**ANKRA2 (Ankyrin repeat family A protein 2), Homo sapiens**

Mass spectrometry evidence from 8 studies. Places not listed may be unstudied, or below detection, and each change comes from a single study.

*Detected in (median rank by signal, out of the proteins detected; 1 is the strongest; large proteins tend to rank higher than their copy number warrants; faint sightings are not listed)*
- hCMEC/D3 cells	rank 990 of 3200 (1 study)

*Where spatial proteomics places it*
- nucleus (UniProt gives cytoplasm and cytoskeleton)	NCI-H2009 cells

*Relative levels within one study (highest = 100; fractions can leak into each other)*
- fractions of neural stem cells: nucleus 100, whole 6, cytosol 4

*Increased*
- FACS-sorted erythroid cells from in vitro differentiation of human CD34+ hematopoietic stem and progenitor cells; late basophilic stage vs proerythroblast/early basophilic stage: 1.8x (n=4)
- FACS-sorted erythroid cells from in vitro differentiation of human CD34+ hematopoietic stem and progenitor cells; polychromatophilic stage vs late basophilic stage: 1.8x (n=4)

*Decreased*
- human MHH-ES-1 Ewing sarcoma cells with doxycycline-inducible EWSR1-FLI1 shRNA; doxycycline-induced EWSR1-FLI1 knockdown vs untreated: 1.8x (n=3)

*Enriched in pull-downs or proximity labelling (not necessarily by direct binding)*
- anti-HA pull-downs from human cultured cells arrested in mitosis with nocodazole and treated with BI-2536; PLK1-3HA pull-down vs control pull-down: quantified only in PLK1-3HA (n=6)
- DNA affinity pull-downs from nuclear extracts of human U2OS cells treated with Nutlin-3a, using the PDCD4 promoter probe; wild-type PDCD4 promoter probe vs X-box deletion mutant probe: quantified only in Wild-type probe (n=4)

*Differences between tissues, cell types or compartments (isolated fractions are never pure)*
- human neural stem cells; nucleus vs whole cell input: 16x higher (n=4)
- human neural stem cells; nucleus vs cytosol: 21x higher (n=4)

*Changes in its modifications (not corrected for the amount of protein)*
- Y115 phosphorylation (Q9H9E1): human RPE-1 retinal pigment epithelial cells; DYRK1A(WT)-SFB overexpression vs parental: 1.7x higher (n=4)
- Y115 phosphorylation (Q9H9E1): human RPE-1 retinal pigment epithelial cells; kinase-dead DYRK1A(K188R)-SFB vs wild-type DYRK1A-SFB overexpression: 2.3x lower (n=4)